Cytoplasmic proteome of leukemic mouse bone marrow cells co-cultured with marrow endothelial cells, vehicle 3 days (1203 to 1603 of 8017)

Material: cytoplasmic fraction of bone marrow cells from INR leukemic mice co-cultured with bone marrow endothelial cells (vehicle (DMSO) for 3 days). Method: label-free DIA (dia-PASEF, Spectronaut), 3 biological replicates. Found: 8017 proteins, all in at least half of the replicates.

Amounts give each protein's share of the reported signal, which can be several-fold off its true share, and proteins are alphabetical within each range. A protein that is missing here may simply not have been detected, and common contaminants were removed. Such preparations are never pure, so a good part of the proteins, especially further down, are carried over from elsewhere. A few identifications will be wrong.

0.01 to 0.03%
symbol	annotated_in
Abraxas2	cytoplasm and nucleus
Acat1	mitochondrion
Akap13	cytoplasm and cytosol
Akr7a2	mitochondrion and Golgi
Akt1	cytoplasm and nucleus
Ap1s1	Golgi and cytoplasmic vesicle membrane
Ap3b1	cytoplasmic vesicle and clathrin-coated vesicle membrane
Apobec3	cytoplasm
Arglu1	nucleus and chromosome
Arhgap18	cytoplasm
Arid2	nucleus
Arl3	Golgi and cytoplasm
Asrgl1	cytoplasm
Atg3	cytoplasm
Atp5f1a	mitochondrion and cell membrane
Atp6v1c1	cytoplasmic vesicle and secretory vesicle
Atp6v1d	membrane and cytoplasmic vesicle
Babam1	cytoplasm and nucleus
Bles03	
Blnk	cytoplasm and cell membrane
Brox	nucleus
Bsg	cell membrane and photoreceptor inner segment
Bysl	cytoplasm and nucleus
Cab39	cytoplasm
Cab39l	
Carhsp1	cytoplasm and p-body
Cbfb	nucleus
Cbl	cytoplasm and cell membrane
Cc2d1b	nucleus
Ccar1	cytoplasm and perinuclear region
Ccar2	nucleus and cytoplasm
Cd44	cell membrane and cell projection
Cd68	endosome membrane and lysosome
Cdk4	cytoplasm and nucleus
Cherp	cytoplasm and perinuclear region
Ckb	cytoplasm and cytosol
Cltb	cytoplasmic vesicle membrane and membrane
Cnn2	
Cnot3	nucleus and cytoplasm
Coasy	cytoplasm and mitochondrion
Commd2	cytoplasm
Comt	cytoplasm and cell membrane
Creg1	secreted
Crkl	
Cryzl1	early endosome
Cstf2	nucleus
Ctbp1	cytoplasm and nucleus
Ctps2	
Ctsa	lysosome
Cul1	
Cul5	nucleus
Cwc15	nucleus
Cyfip2	cytoplasm and nucleus
Dcaf8	nucleus and cytoplasm
Dck	nucleus
Dctn3	cytoplasm and cytoskeleton
Dctn4	cytoplasm and cytoskeleton
Dctpp1	cytoplasm and cytosol
Dcun1d1	nucleus and cytoplasm
Ddx19a	cytoplasm and nucleus
Dglucy	mitochondrion
Dhdh	
Diaph1	cell membrane and cell projection
Dnajb1	cytoplasm and nucleus
Dnmt1	nucleus and cytoplasm
Dock9	endomembrane system
Dok2	
Dok3	cytoplasm and cell membrane
Dtymk	
Echdc1	cytoplasm and cytosol
Efr3a	cell membrane and cytoplasm
Ehd4	early endosome membrane and recycling endosome membrane
Eif2ak2	cytoplasm and nucleus
Eif2b1	cytoplasm and cytosol
Eif2b4	cytoplasm and cytosol
Eml4	cytoplasm and cytoskeleton
Eps15	cytoplasm and cell membrane
Erp29	endoplasmic reticulum and melanosome
Esyt1	endoplasmic reticulum and cell membrane
Etv6	nucleus
Fam98b	nucleus and cytoplasm
Fbxo22	cytoplasm and myofibril
Fip1l1	nucleus
Fnta	
Focad	cell junction and focal adhesion
Frg1	nucleus and cajal body
Gaa	lysosome
Gale	
Galk2	
Ganab	endoplasmic reticulum and Golgi
Gapvd1	membrane and endosome
Gar1	nucleus and nucleolus
Gba1	lysosome
Gbe1	
Gbf1	Golgi and endoplasmic reticulum
Get4	cytoplasm and cytosol
Gigyf2	
Glud1	mitochondrion and endoplasmic reticulum
Gmppa	cytoplasm
Gnai3	cytoplasm and cell membrane
Gne	cytoplasm and cytosol
Gon4l	nucleus
Gss	
Gtf2f1	nucleus
Gtf2i	cytoplasm and nucleus
Gusb	lysosome and endoplasmic reticulum
Gvin1	cytoplasm and cytosol
Helz2	cytoplasm
Herc2	cytoplasm and cytoskeleton
Hexa	lysosome
Hmbs	cytoplasm and cytosol
Idh2	mitochondrion
Ifi35	cytoplasm and nucleus
Ik	nucleus and nucleoplasm
Ilk	cell junction and focal adhesion
Ilkap	cytoplasm
Impdh1	cytoplasm and nucleus
Itga6	cell membrane
Itgb2	cell membrane and membrane raft
Khdrbs1	nucleus and cytoplasm
Khsrp	nucleus and cytoplasm
Kif2a	cytoplasm and cytoskeleton
Kpna1	cytoplasm and nucleus
Larp4b	cytoplasm and cytosol
Lrch3	cytoplasm
Lrrc40	
Lsm12	cytoplasm
Lsm14a	cytoplasm and p-body
Lsm2	nucleus
Lsm8	nucleus
Lxn	cytoplasm
Macroh2a1	nucleus and chromosome
Man2c1	cytoplasm
Map2k3	
Map7d1	cytoplasm and cytoskeleton
Mapk9	cytoplasm and nucleus
Mapkapk2	cytoplasm and nucleus
Mapre2	cytoplasm and cytoskeleton
Marcksl1	cytoplasm and cytoskeleton
Mcmbp	nucleus
Mdp1	
Metap2	cytoplasm
Mettl26	
Mlh1	nucleus and chromosome
Mms19	nucleus and cytoplasm
Msh2	nucleus and chromosome
Myo1f	
Myo5a	
Naa25	cytoplasm
Nae1	cell membrane
Ncaph	nucleus and cytoplasm
Nhp2	nucleus and nucleolus
Niban2	cytoplasm and cytosol
Nif3l1	cytoplasm and nucleus
Nono	nucleus and nucleolus
Npepl1	
Npm3	nucleus and nucleolus
Nr2c2	nucleus
Nt5c2	cytoplasm and cytosol
Nt5dc1	
Nudcd1	cytoplasm and nucleus
Nudcd3	
Nup93	nucleus and nuclear pore complex
Ogfr	cytoplasm and nucleus
Osgep	cytoplasm and nucleus
Papola	nucleus
Papss1	
Pbk	
Pcyt1a	cytoplasm and cytosol
Pfkm	cytoplasm and cell projection
Pgm3	
Phpt1	cytoplasm
Pik3ap1	cytoplasm and cell membrane
Pitpnb	Golgi and endoplasmic reticulum
Plaa	nucleus and cytoplasm
Pmm2	cytoplasm
Pmvk	cytoplasm and cytosol
Ppil1	nucleus
Ppm1b	cytoplasm and cytosol
Ppm1f	
Ppme1	
Ppp1r12a	cytoplasm and cytoskeleton
Ppp1r18	cytoplasm and cytoskeleton
Ppp3cb	cytoplasm
Ppp4c	cytoplasm and nucleus
Ppp6r3	cytoplasm and nucleus
Prcp	lysosome
Prex1	cytoplasm and cytosol
Prim1	
Prim2	
Prpf6	nucleus and nucleoplasm
Psme3ip1	nucleus
Psmg2	nucleus
Psph	cytoplasm and cytosol
Ptms	
Ptpn11	cytoplasm
Ptpn7	cytoplasm and cytoskeleton
Pts	
Purb	nucleus
Pxn	cytoplasm and cytoskeleton
Pygm	
Rabggta	
Racgap1	nucleus and cytoplasm
Rassf2	nucleus and cytoplasm
Rbm17	nucleus
Rbm8a	nucleus and cytoplasm
Rbx1	cytoplasm and nucleus
Rfc2	nucleus
Rfc3	nucleus
Rfc4	nucleus
Rigi	cytoplasm and cell projection
Rnf31	cytoplasm
Rpp30	nucleus and nucleolus
Rps6ka1	nucleus and cytoplasm
Rrbp1	endoplasmic reticulum
Rrm2	cytoplasm and nucleus
RtcA	nucleus and nucleoplasm
Rwdd4	
Sash1	cytoplasm
Sbds	cytoplasm and nucleus
Sbno1	nucleus
Scp2	cytoplasm and peroxisome
Sdcbp	cell junction and focal adhesion
Selenoh	
Sephs1	cell membrane and nucleus
Sf3a2	nucleus
Sf3b6	nucleus
Sfpq	nucleus and cytoplasm
Sh3gl1	cytoplasm and early endosome membrane
Sh3kbp1	cytoplasm and cytoskeleton
Skic8	nucleus and cytoplasm
Slc25a5	mitochondrion and membrane
Slc44a2	cell membrane and mitochondrion
Slk	cytoplasm
Smad1	cytoplasm and nucleus
Smad2	cytoplasm and nucleus
Snrpb2	nucleus
Snrpc	nucleus
Snu13	nucleus and nucleolus
Snw1	nucleus
Snx3	early endosome and cytoplasmic vesicle
Snx9	cytoplasmic vesicle membrane and cell membrane
Spag9	cytoplasm and perinuclear region
Stk4	cytoplasm and nucleus
Stxbp5	cytoplasm and cell membrane
Tbcd	cell junction and tight junction
Tes	cytoplasm and cell junction
Tiprl	cytoplasm
Tkfc	
Tma7	
Tmed10	endoplasmic reticulum and Golgi
Top1	nucleus and nucleolus
Tra2b	nucleus
Trip12	nucleus and nucleoplasm
Trnt1	mitochondrion and cytoplasm
Ttc27	
Ttn	cytoplasm and nucleus
Tyms	nucleus and cytoplasm
U2surp	nucleus
Uap1	cytoplasm and cytosol
Ube2d2	
Ube2e2	
Ube3a	cytoplasm and nucleus
Ubqln2	cytoplasm and nucleus
Ubtf	nucleus and nucleolus
Urod	cytoplasm and cytosol
Usp4	cytoplasm and nucleus
Usp7	nucleus and cytoplasm
Vav3	
Vps33a	cytoplasmic vesicle and late endosome membrane
Wdfy4	early endosome and endoplasmic reticulum
Wdr6	cytoplasm
Wnk1	cytoplasm and nucleus
Xdh	cytoplasm and peroxisome
Xpo5	nucleus and cytoplasm
Ythdf2	cytoplasm and cytosol
Ythdf3	cytoplasm and cytosol
Zc3h15	cytoplasm and nucleus
Znf207	nucleus and chromosome
Znf593	nucleus and nucleolus

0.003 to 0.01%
gene	annotated_in
Abhd14b	cytoplasm and nucleus
Abr	cell projection and dendritic spine
Acaa2	mitochondrion
Acadl	mitochondrion
Adprs	nucleus and cytoplasm
Ago2	cytoplasm and p-body
Ahcyl2	cytoplasm and microsome
Akr1b8	cytoplasm
Ankrd52	
Ap2a1	cell membrane and membrane
Ap2s1	cell membrane and membrane
Ap3d1	cytoplasm and Golgi
Arap1	cytoplasm and Golgi
Arih1	cytoplasm and nucleus
Arl8b	late endosome membrane and lysosome
Asah1	lysosome and secreted
Atp1a1	cell membrane and basolateral cell membrane
Bccip	nucleus and cytoplasm
Ccdc88b	membrane and cytoplasm
Cd2bp2	cytoplasm and nucleus
Cdc34	cytoplasm and nucleus
Clasp2	cytoplasm and cytoskeleton
Clip1	cytoplasm and cytoskeleton
Cpped1	cytoplasm
Ctdp1	nucleus and cytoplasm
Ctnnbl1	nucleus
Ctnnd1	cell junction and adherens junction
Czib	
Dnmbp	cytoplasm and Golgi
Dpf2	nucleus and cytoplasm
Dpp9	cytoplasm and cytosol
Efl1	
Elp2	cytoplasm and nucleus
Emb	cell membrane and synapse
Enoph1	cytoplasm and nucleus
Eppk1	cytoplasm and cytoskeleton
Ero1a	endoplasmic reticulum and Golgi
Fcho1	membrane and clathrin-coated pit
Gabpa	nucleus
Gemin5	nucleus and nucleoplasm
Gtf2e1	nucleus
Gtf2f2	nucleus
H2az1/H2az2	nucleus and chromosome
Hadh	mitochondrion and nucleus
Hnrnpc	nucleus
Hnrnpl	nucleus and nucleoplasm
Igbp1	cytoplasm
Irf3	cytoplasm and nucleus
Isg15	cytoplasm and secreted
Ist1	cytoplasmic vesicle and cytoplasm
Kif11	cytoplasm and cytoskeleton
Lman2	Golgi
Lrrc20	
Luc7l	
M6pr	lysosome
Mob3a	
Mov10	cytoplasm and p-body
Mtmr1	cell membrane and cytoplasm
Mvk	cytoplasm and peroxisome
Myd88	cytoplasm and nucleus
Nbeal2	endoplasmic reticulum
Nek9	cytoplasm and nucleus
Nop10	nucleus and nucleolus
Nploc4	cytoplasm and cytosol
Nub1	nucleus
Nubp2	nucleus and cytoplasm
Nxn	cytoplasm and cytosol
Oas3	cytoplasm and nucleus
Oga	cytoplasm and nucleus
Osbp	cytoplasm and cytosol
Osbpl5	endoplasmic reticulum
Pacs1	Golgi
Pacsin2	cytoplasm and cytoskeleton
Papss2	
Pds5a	nucleus
Pik3r1	
Plekha2	cytoplasm and cell membrane
Plekho2	
Pmf1	nucleus and chromosome
Polr2b	nucleus
Polr2e	nucleus and nucleolus
Ppih	nucleus and cytoplasm
Ppp5c	nucleus and cytoplasm
Prdx3	mitochondrion and cytoplasm
Prkra	cytoplasm and perinuclear region
Prpf38b	nucleus
Prune1	cytoplasm and nucleus
Ptk2b	cytoplasm and perinuclear region
Ptprc	cell membrane and membrane raft
Qtrt1	cytoplasm and mitochondrion
Rab21	endoplasmic reticulum and Golgi
Rad18	nucleus and cytoplasm
Rad23a	nucleus
Rbmxl1	nucleus
Rela	nucleus and cytoplasm
Rock1	cytoplasm and cytoskeleton
Sh3bp1	cell projection and cell junction
Smarca4	nucleus
Srpk1	cytoplasm and nucleus
Stat5a	cytoplasm and nucleus
Stat6	cytoplasm and nucleus
Supt5h	nucleus
Tnfaip8	cytoplasm
Tpr	nucleus and nuclear pore complex
Trap1	mitochondrion
Trip13	
Tsg101	cytoplasm and early endosome membrane
Tsr1	nucleus and nucleolus
Tubb3	cytoplasm and cytoskeleton
Tubg1	cytoplasm and cytoskeleton
Uba3	
Ube2a	late endosome and lysosome
Ube2r2	
Ufc1	
Usp10	cytoplasm and nucleus
Usp15	cytoplasm and nucleus
Vps50	recycling endosome and membrane
Xpo7	cytoplasm and nucleus
Xpot	nucleus and cytoplasm
Ykt6	cytoplasm and cytosol
Znrd2	cytoplasm